Title: Glucocorticoid receptor chromatin immunoprecipitation against IgG in liver of mice on a high-fat diet

Chromatin from formaldehyde-crosslinked livers of mice fed a high-fat diet was immunoprecipitated with an antibody to the glucocorticoid receptor (GR) or with control rabbit IgG. GR is a steroid-activated transcription factor that regulates gluconeogenesis, lipid metabolism and circadian gene expression in hepatocytes, and its chromatin binding is reported to be remodelled by obesity. Proteins enriched in the GR pull-down over IgG are candidate members of GR complexes on chromatin.

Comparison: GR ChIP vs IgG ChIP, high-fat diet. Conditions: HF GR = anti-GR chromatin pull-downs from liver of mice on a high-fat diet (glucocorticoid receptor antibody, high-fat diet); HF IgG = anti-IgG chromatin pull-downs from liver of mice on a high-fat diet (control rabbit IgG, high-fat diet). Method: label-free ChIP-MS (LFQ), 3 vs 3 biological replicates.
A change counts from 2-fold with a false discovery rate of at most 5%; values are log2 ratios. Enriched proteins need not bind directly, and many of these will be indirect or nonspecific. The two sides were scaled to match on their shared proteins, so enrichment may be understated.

Of 608 proteins tested, 150 were enriched.

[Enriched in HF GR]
gene name	accession	protein	log2 fold change
Rai14	Q9EP71	Ankycorbin	+9.3
Farsb	Q9WUA2	Phenylalanine--tRNA ligase beta subunit	+8.2
Vcp	Q01853	Transitional endoplasmic reticulum ATPase	+7.3
Lonp2	Q9DBN5	Lon protease homolog 2, peroxisomal	+7.3
Ctnnd1	P30999	Catenin delta-1	+7.0
Hsp90aa1	P07901	Heat shock protein HSP 90-alpha	+7.0
Sltm	Q8CH25	SAFB-like transcription modulator	+6.2
Ctnna1	P26231	Catenin alpha-1	+5.8
Cald1	Q8VCQ8	Caldesmon 1	+5.7
Ctnnb1	Q02248	Catenin beta-1	+4.6
Hsp90ab1	P11499	Heat shock protein HSP 90-beta	+4.6
Trim28	Q62318	Transcription intermediary factor 1-beta	+4.4
Dnaja2	Q9QYJ0	DnaJ homolog subfamily A member 2	+4.4
Sorbs2	Q3UTJ2	Sorbin and SH3 domain-containing protein 2	+4.3
Numa1	E9Q7G0	Nuclear mitotic apparatus protein 1	+4.3
Afdn	Q9QZQ1	Afadin	+4.1
Ncoa5	Q91W39	Nuclear receptor coactivator 5	+4.1
Snrnp200	Q6P4T2	U5 small nuclear ribonucleoprotein 200 kDa helicase	+3.9
Aldh1l1	Q8R0Y6	Cytosolic 10-formyltetrahydrofolate dehydrogenase	+3.9
Farsa	Q8C0C7	Phenylalanine--tRNA ligase alpha subunit	+3.7
Plec	Q9QXS1	Plectin	+3.4
Smc1a	Q9CU62	Structural maintenance of chromosomes protein 1A	+3.3
Myo5b	P21271	Unconventional myosin-Vb	+3.1
Echs1	Q8BH95	Enoyl-CoA hydratase, mitochondrial	+3.0
Arglu1	Q3UL36	Arginine and glutamate-rich protein 1	+3.0
Srsf1	Q6PDM2	Serine/arginine-rich splicing factor 1	+2.8
Rnh1	Q91VI7	Ribonuclease inhibitor	+2.7
Prpf8	Q99PV0	Pre-mRNA-processing-splicing factor 8	+2.7
Pdlim5	Q8CI51	PDZ and LIM domain protein 5	+2.4
Srsf10	Q9R0U0	Serine/arginine-rich splicing factor 10	+2.4
Acly	Q91V92	ATP-citrate synthase	+2.4
Actn4	P57780	Alpha-actinin-4	+2.4
Vcl	Q64727	Vinculin	+2.1
Gstt1	Q64471	Glutathione S-transferase theta-1	+2.1
Gne	Q91WG8	Bifunctional UDP-N-acetylglucosamine 2-epimerase/N-acetylmannosamine kinase	+2.1
Tdo2	P48776	Tryptophan 2,3-dioxygenase	+2.1
Cpsf6	Q6NVF9	Cleavage and polyadenylation specificity factor subunit 6	+2.0
Esd	Q9R0P3	S-formylglutathione hydrolase	+2.0
Sf3b1	Q99NB9	Splicing factor 3B subunit 1	+2.0
Srsf4	Q8VE97	Serine/arginine-rich splicing factor 4	+2.0
Srsf7	Q8BL97	Serine/arginine-rich splicing factor 7	+1.9
Tra2b	P62996	Transformer-2 protein homolog beta	+1.9
Hspd1	P63038	60 kDa heat shock protein, mitochondrial	+1.9
Hspa8	P63017	Heat shock cognate 71 kDa protein	+1.8
Tubb4b/Tubb4a	P68372	Tubulin beta-4B chain	+1.7
Mat1a	Q91X83	S-adenosylmethionine synthase isoform type-1	+1.7
Thrap3	Q569Z6	Thyroid hormone receptor-associated protein 3	+1.6
Lpp	Q8BFW7	Lipoma-preferred partner homolog	+1.5
Luc7l3	Q5SUF2	Luc7-like protein 3	+1.5
Apoa1	Q00623	Apolipoprotein A-I	+1.4
Ddx1	Q91VR5	ATP-dependent RNA helicase DDX1	+1.4
Rbmxl1	Q91VM5	RNA binding motif protein, X-linked-like-1	+1.4
Srrt	Q99MR6	Serrate RNA effector molecule homolog	+1.4
Septin7	O55131	Septin-7	+1.3
Rbbp4	Q60972	Histone-binding protein RBBP4	+1.3
Snrnp70	Q62376	U1 small nuclear ribonucleoprotein 70 kDa	+1.2
Eftud2	O08810	116 kDa U5 small nuclear ribonucleoprotein component	+1.2
Tuba1b/Tuba1a/Tuba3a	P05213	Tubulin alpha-1B chain	+1.2
Srsf3	P84104	Serine/arginine-rich splicing factor 3	+1.1
Srsf2	Q62093	Serine/arginine-rich splicing factor 2	+1.1
U2af1/U2af1l4	Q9D883	Splicing factor U2AF 35 kDa subunit	+1.1
Hbb-b1/Hbb-b2	P02088	Hemoglobin subunit beta-1	+1.1
Bclaf1	Q8K019	Bcl-2-associated transcription factor 1	+1.1
Hspa9	P38647	Stress-70 protein, mitochondrial	+1.1
Tpm3	P21107	Tropomyosin alpha-3 chain	+1.1
Ddx46	Q569Z5	Probable ATP-dependent RNA helicase DDX46	+1.1
Sf1	Q64213	Splicing factor 1	+1.0
Myh9	Q8VDD5	Myosin-9	+1.0

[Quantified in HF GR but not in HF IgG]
symbol	accession	name	replicates detected
Nr3c1	P06537	Glucocorticoid receptor	3/3
Q91Z58	Q91Z58	Uncharacterized protein C6orf132 homolog	3/3
Trip11	E9Q512	Thyroid hormone receptor interactor 11	3/3
Prox1	P48437	Prospero homeobox protein 1	3/3
Fkbp5	Q64378	Peptidyl-prolyl cis-trans isomerase FKBP5	3/3
Septin4	P28661	Septin-4	3/3
Safb2	Q80YR5	Scaffold attachment factor B2	3/3
Pds5a	Q6A026	Sister chromatid cohesion protein PDS5 homolog A	3/3
Sin3a	Q60520	Paired amphipathic helix protein Sin3a	3/3
Plekha5	E9Q6H8	Pleckstrin homology domain containing, family A member 5	3/3
Pds5b	Q4VA53	Sister chromatid cohesion protein PDS5 homolog B	3/3
Hgs	Q99LI8	Hepatocyte growth factor-regulated tyrosine kinase substrate	3/3
Plekha7	Q3UIL6	Pleckstrin homology domain-containing family A member 7	3/3
Plekha6	Q7TQG1	Pleckstrin homology domain-containing family A member 6	3/3
C4b	P01029	Complement C4-B	3/3
Hbb-y	P02104	Hemoglobin subunit epsilon-Y2	3/3
Polr2a	P08775	DNA-directed RNA polymerase II subunit RPB1	3/3
Dnaja1	P63037	DnaJ homolog subfamily A member 1	3/3
Rcbtb2	Q99LJ7	RCC1 and BTB domain-containing protein 2	3/3
C1ra/C1rb	Q8CG16	Complement C1r-A subcomponent	3/3
Sumo3	Q9Z172	Small ubiquitin-related modifier 3	3/3
Cdh2	P15116	Cadherin-2	3/3
Smarcd2	Q99JR8	SWI/SNF-related matrix-associated actin-dependent regulator of chromatin subfamily D member 2	3/3
Purb	O35295	Transcriptional regulator protein Pur-beta	3/3
Nxf1	Q99JX7	Nuclear RNA export factor 1	3/3
Zcchc8	Q9CYA6	Zinc finger CCHC domain-containing protein 8	3/3
Mprip	P97434	Myosin phosphatase Rho-interacting protein	3/3
Vtn	P29788	Vitronectin	3/3
Skt	A2AQ25	Sickle tail protein	3/3
Ruvbl1	P60122	RuvB-like 1	3/3
Stat5b	P42232	Signal transducer and activator of transcription 5B	3/3
Smarcc2	Q6PDG5	SWI/SNF complex subunit SMARCC2	3/3
Mtrex	Q9CZU3	Exosome RNA helicase MTR4	3/3
Tnip1	Q9WUU8	TNFAIP3-interacting protein 1	3/3
Triobp	Q99KW3	TRIO and F-actin-binding protein	3/3
Pkp4	Q68FH0	Plakophilin-4	3/3
Tjap1	Q9DCD5	Tight junction-associated protein 1	3/3
Ruvbl2	Q9WTM5	RuvB-like 2	3/3
Tmf1	B9EKI3	TATA element modulatory factor	3/3
Cpsf7	Q8BTV2	Cleavage and polyadenylation specificity factor subunit 7	3/3
Nfix	P70257	Nuclear factor 1 X-type	3/3
Smu1	Q3UKJ7	WD40 repeat-containing protein SMU1	3/3
Ppil2	Q9D787	RING-type E3 ubiquitin-protein ligase PPIL2	3/3
Baiap2	Q8BKX1	BAR/IMD domain-containing adapter protein 2	3/3
Hp	Q61646	Haptoglobin	3/3
Pkp2	Q9CQ73	Plakophilin-2	3/3
Hspb1	P14602	Heat shock protein beta-1	3/3
Hdac1	O09106	Histone deacetylase 1	3/3
Crebbp	P45481	Histone lysine acetyltransferase CREBBP	3/3
Cebpa	P53566	CCAAT/enhancer-binding protein alpha	3/3
Nr3c2	A3KN90	Mineralocorticoid receptor	3/3
Rbbp7	Q60973	Histone-binding protein RBBP7	3/3
Stam	P70297	Signal transducing adapter molecule 1	3/3
Ell	O08856	RNA polymerase II elongation factor ELL	3/3
Recql	Q9Z129	ATP-dependent DNA helicase Q1	3/3
Gatad2a	Q8CHY6	Transcriptional repressor p66 alpha	3/3
Spag9	Q58A65	C-Jun-amino-terminal kinase-interacting protein 4	3/3
Fkbp4	P30416	Peptidyl-prolyl cis-trans isomerase FKBP4	3/3
Nup133	Q8R0G9	Nuclear pore complex protein Nup133	3/3
Pzp	Q61838	Pregnancy zone protein	3/3
Srsf9	Q9D0B0	Serine/arginine-rich splicing factor 9	3/3
Rap1b/Rap1a	Q99JI6	Ras-related protein Rap-1b	3/3
Dpf2	Q61103	Zinc finger protein ubi-d4	3/3
Crip2	Q9DCT8	Cysteine-rich protein 2	3/3
Sap130	Q8BIH0	Histone deacetylase complex subunit SAP130	3/3
Itih2	Q61703	Inter-alpha-trypsin inhibitor heavy chain H2	3/3
Arhgap23	Q69ZH9	Rho GTPase-activating protein 23	3/3
Smarce1	O54941	SWI/SNF-related matrix-associated actin-dependent regulator of chromatin subfamily E member 1	3/3
Gstz1	Q9WVL0	Maleylacetoacetate isomerase	3/3
Smarca2	Q6DIC0	SWI/SNF-related matrix-associated actin-dependent regulator of chromatin subfamily A member 2	3/3
Anp32a	O35381	Acidic leucine-rich nuclear phosphoprotein 32 family member A	3/3
Pdzd11	Q9CZG9	PDZ domain-containing protein 11	3/3
Tpm4	Q6IRU2	Tropomyosin alpha-4 chain	3/3
Cbx3	P23198	Chromobox protein homolog 3	3/3
Nfia	Q02780	Nuclear factor 1 A-type	3/3
Pard3	Q99NH2	Partitioning defective 3 homolog	3/3
Nr1h4	Q60641	Bile acid receptor	3/3
Sec14l2	Q99J08	SEC14-like protein 2	3/3
Eno1	P17182	Alpha-enolase	3/3
Grhpr	Q91Z53	Glyoxylate reductase/hydroxypyruvate reductase	3/3
Cebpb	P28033	CCAAT/enhancer-binding protein beta	3/3
Sumo2	P61957	Small ubiquitin-related modifier 2	3/3

GR is detected only in the GR pull-downs, and the chaperones HSP90 alpha and beta, DNAJA2 and FKBP5 and the coregulators NCOA5, TRIM28 and SIN3A are enriched. Cohesin components SMC1A, PDS5A and PDS5B and the liver transcription factors PROX1 and NFIA also appear. Junction and cytoskeletal proteins such as catenins and afadin are prominent but may be crosslinked carry-over rather than direct GR partners.